Icam2 (Intercellular adhesion molecule 2), Rattus norvegicus [Q6AXM6]

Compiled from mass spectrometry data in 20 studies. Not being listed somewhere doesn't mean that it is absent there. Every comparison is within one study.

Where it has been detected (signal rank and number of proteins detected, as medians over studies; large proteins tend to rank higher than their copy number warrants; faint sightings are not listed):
- glomerulus [#300 of 6200 (1 study)]
- lung [#1000 of 7600 (2 studies, 680 to 1300)]
- kidney tubules [#1100 of 5900 (1 study)]
- heart [#1600 of 4500 (6 studies, 980 to 1900)]
- right ventricle [#1900 of 5300 (1 study)]
- kidney [#2400 of 7300 (3 studies, 940 to 2800)]
- heart left ventricle [#1600 of 3300 (4 studies, 1300 to 1700)]
- left ventricle [#2100 of 5400 (1 study)]
- right atrium [#2300 of 5700 (1 study)]
- left atrium [#2400 of 5600 (1 study)]
- primitive heart tube [#3000 of 7100 (1 study)]
- skeletal muscle [#2400 of 3400 (1 study)]
- submandibular gland [#2900 of 4700 (1 study)]
- neurointermediate lobe of pituitary [#4500 of 7300 (2 studies, 4100 to 5000)]

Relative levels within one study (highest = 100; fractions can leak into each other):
- lung 100, kidney 20, skeletal muscle 15, testis 2
- microvascular fragment spheroids 100, angiotumoroids 19

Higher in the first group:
- angiotumoroid (tumor cells plus microvascular fragments) vs tumor cell spheroid [angiotumoroids of primary rat breast tumor cells co-cultured with adipose-derived microvascular fragments in low-attachment culture vs spheroids of primary rat breast tumor cells grown in low-attachment culture]: quantified only in Angiotumoroid (n=4)

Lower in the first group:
- angiotumoroid (tumor cells plus microvascular fragments) vs microvascular fragment spheroid [angiotumoroids of primary rat breast tumor cells co-cultured with adipose-derived microvascular fragments in low-attachment culture vs spheroids of rat adipose-derived microvascular fragments grown in low-attachment culture]: 5.3-fold (n=4)

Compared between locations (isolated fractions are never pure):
- tubules vs glomeruli, after ex vivo perifusion [Rattus norvegicus]: 4.9-fold lower (n=3)
- lung vs kidney [Rattus norvegicus]: 4.8-fold higher (n=4)
- testis vs kidney [Rattus norvegicus]: 7.8-fold lower (n=4)